== PADG_04379 (STI1 domain-containing protein), Paracoccidioides brasiliensis ==

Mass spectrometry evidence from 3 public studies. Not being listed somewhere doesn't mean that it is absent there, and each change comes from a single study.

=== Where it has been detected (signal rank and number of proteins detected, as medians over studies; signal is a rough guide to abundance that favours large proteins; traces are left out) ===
cultured cells: rank 53 of 1000 (2 studies, 38 to 68)
yeast cells: rank 81 of 1200 (1 study)

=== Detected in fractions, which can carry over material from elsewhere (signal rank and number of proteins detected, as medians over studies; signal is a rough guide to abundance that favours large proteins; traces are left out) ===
cultured cells, extracellular vesicles: rank 130 of 660 (1 study)